Title: Piwil1 (Piwi like homolog 1 (Drosophila) (Predicted)) in Rattus norvegicus

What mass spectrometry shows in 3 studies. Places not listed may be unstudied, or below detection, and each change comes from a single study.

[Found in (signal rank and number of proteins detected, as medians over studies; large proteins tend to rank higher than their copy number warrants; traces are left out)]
spermatocytes — #130 of 4300 (1 study)
spermatids — #190 of 4200 (1 study)
testis — #390 of 4400 (2 studies, 250 to 530)
Sertoli cells — #760 of 4400 (1 study)

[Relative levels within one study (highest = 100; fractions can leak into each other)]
testis 100